**AMER1 APC membrane recruitment protein 1 in Homo sapiens**

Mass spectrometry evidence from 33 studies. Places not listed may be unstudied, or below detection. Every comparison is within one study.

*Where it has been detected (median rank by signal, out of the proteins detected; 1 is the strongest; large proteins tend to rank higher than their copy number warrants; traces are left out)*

HEK293T cells: #3900 of 7600 (3 studies, 2500 to 6100)
HEK293 Flp-In cells: #5100 of 8400 (1 study)
HEK293 cells: #5200 of 7700 (1 study)

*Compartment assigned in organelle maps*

plasma membrane: HEK293 cells

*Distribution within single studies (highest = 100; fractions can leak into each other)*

HCC1187 cells 100, HCC1937 cells 37, HCC1569 cells 33, BT-549 cells 28, down to MCF7 cells 19
Kasumi-9 cells 100, LC4-1 cells 96, SEM cells 85, NALM-16 cells 79, down to MHH-CALL-4 cells 25

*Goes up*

human HEK293T cells; MLN4924 (2 µM, 24 h) vs DMSO: 1.9-fold (n=3)
human HEK293T cells; chronic heat stress 39 °C for 4 days vs 37 °C, wild type: 1.7-fold (n=3)
human HFFF-TERT fibroblasts; MG132 (from 2 h after infection) vs no MG132, in vaccinia virus infection at 12 h: 1.5-fold (n=3)
human KASUMI-10 acute lymphoblastic leukemia cells; triciribine (24 h) vs DMSO (24 h): 1.4-fold (n=4)
human NCI-H1944 lung adenocarcinoma cells; IFN-γ (24 h) vs no IFN-γ, both with PTP4A1 siRNA: 1.4-fold (n=3)

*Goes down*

migrasomes purified from human 786-O renal carcinoma cells; ITM2B knockdown vs control: 1.6-fold (n=3)
cultured human cells (FamC set); Torin vs DMSO: 1.5-fold (n=4)
human HEK cells with inducible His-tagged AFG3L2; doxycycline-induced AFG3L2 E408Q vs uninduced (DMSO): 1.6-fold (n=5)
human HEK293T cells; MG132 vs DMSO in cysteine-free medium: 1.5-fold (n=4)
human HepG2 hepatoma cells; acetaminophen plus interleukin-6 vs interleukin-6 alone: 4.2-fold (n=3)
human HepG2 hepatoma cells; acetaminophen vs DMSO vehicle: 5.7-fold (n=3)
human HepG2 hepatoma cells; diclofenac vs DMSO vehicle: 3.6-fold (n=3)
induced hepatocytes differentiated from human iPSCs in culture vs human induced pluripotent stem cells; induced hepatocytes vs iPSCs, both control: quantified only in iPSC control (n=5)
human KOLF2.1J iPSCs differentiated into neurons in culture; day 3 of neuronal differentiation vs undifferentiated iPSCs: 3.5-fold (n=5)
human KOLF2.1J iPSCs differentiated into neurons in culture; day 7 of neuronal differentiation vs undifferentiated iPSCs: quantified only in day 0 (n=5)
human KOLF2.1J iPSCs differentiated into neurons in culture; day 14 of neuronal differentiation vs undifferentiated iPSCs: quantified only in day 0 (n=5)
human KOLF2.1J iPSCs differentiated into neurons in culture; day 21 of neuronal differentiation vs undifferentiated iPSCs: 2.3-fold (n=5)
human KOLF2.1J iPSCs differentiated into neurons in culture; day 28 of neuronal differentiation vs undifferentiated iPSCs: quantified only in day 0 (n=5)
human Ff-I01 iPSCs differentiated into hepatocyte-like cells in 2D culture; day 7 of differentiation vs day 0 iPSCs: 1.9-fold (n=3)
human Ff-I01 iPSCs differentiated into hepatocyte-like cells in 2D culture; day 13 of differentiation vs day 0 iPSCs: 2.2-fold (n=3)
human Ff-I01 iPSCs differentiated into hepatocyte-like cells in 2D culture; day 21 of differentiation vs day 0 iPSCs: 9.5-fold (n=3)
human MDA-MB-231 breast cancer cells; WEHI-092 (6 h) vs DMSO: quantified only in control 6 h (n=5)
human PC-3 prostate cancer cells; β-boswellic acid (50 µM, 48 h) vs untreated: 2.9-fold (n=3)
human SEM B-cell acute lymphoblastic leukemia cells carrying an auxin-inducible degron on CTCF; CTCF degradation by IAA (24 h) vs untreated: 1.5-fold (n=3)
human SEM B-cell acute lymphoblastic leukemia cells carrying an auxin-inducible degron on CTCF; CTCF degradation by IAA (48 h) vs untreated: 1.8-fold (n=3)

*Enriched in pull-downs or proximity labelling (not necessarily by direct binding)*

co-immunoprecipitations from human A549-ACE2 cells; anti-SND1 pull-down vs IgG, uninfected cells: 7.2-fold (n=2)
co-immunoprecipitations from human A549-ACE2 cells; anti-SND1 pull-down vs IgG, SARS-CoV-2 infected cells: 4.6-fold (n=2)
immunoprecipitates from human HCT116 cells; AXIN1 pull-down vs rabbit IgG, both DMSO 30 min: quantified only in AXIN1 DMSO (n=4)
streptavidin pull-downs of biotinylated proteins from human HEK293 (Flp-In T-REx) cells expressing PSMA4-miniTurbo vs streptavidin pull-downs of biotinylated proteins from human HEK293 (Flp-In T-REx) cells expressing miniTurbo alone; PSMA4-miniTurbo pull-down vs miniTurbo-only control pull-down, both untreated: 2.1-fold (n=4)
anti-GFP pull-downs from human HEK293 cells; GFP-NRBP1 pull-down vs wild-type cells (no GFP), untreated: 2.4-fold (n=5, technical repeats)
anti-GFP pull-downs from human HEK293T cells transiently expressing GFP-fusion proteins; GFP-TRIB3 pull-down vs GFP alone: quantified only in TRIB3 WT (n=3)
anti-GFP pull-downs from human HEK293T cells transiently expressing GFP-fusion proteins; GFP-TRIB3 N-terminal deletion pull-down vs GFP alone: quantified only in TRIB3 dN (n=3)
anti-GFP pull-downs from human HEK293T cells transiently expressing GFP-fusion proteins; GFP-TRIB3 C-terminal deletion pull-down vs GFP alone: quantified only in TRIB3 dC (n=3)
streptavidin pull-downs of biotinylated proteins from human HEK-293T cells transduced with lentiviral constructs; TurboID::SQSTM1 pull-down vs TurboID alone: 8.3-fold (n=4)
streptavidin pull-downs of biotinylated proteins from human HEK293 T-REx cells expressing miniTurboID-V5; PRICKLE2 miniTurboID vs miniTurboID alone: quantified only in PRICKLE2 bait (n=5)
streptavidin pull-downs of biotinylated proteins from human HEK293 T-REx cells expressing miniTurboID-V5; PRICKLE3 miniTurboID vs miniTurboID alone: quantified only in PRICKLE3 bait (n=5)

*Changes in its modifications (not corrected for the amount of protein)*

K27 acetylation (Q5JTC6): human HAP1 cells; MS-275 (3 µM, 6 h) vs untreated: 1.3-fold lower (n=3)
K27 acetylation (Q5JTC6): human HAP1 cells; MS-275 (3 µM, 24 h) vs untreated: 1.6-fold lower (n=3)
K27 acetylation (Q5JTC6): human HAP1 cells; HDAC2 knockout with catalytically inactive HDAC2 vs wild type: 2-fold lower (n=3)
S246 phosphorylation (Q5JTC6): human ML-1 cells; 10% serum (10 min) vs untreated: 4.7-fold higher (n=4)
S286 phosphorylation (Q5JTC6): human pluripotent stem cells differentiating into cerebral organoids; 4 days vs 0 min of differentiation: 1.5-fold lower (n=4)
S286 phosphorylation (Q5JTC6): human pluripotent stem cells differentiating into cerebral organoids; 8 days vs 0 min of differentiation: 1.3-fold lower (n=4)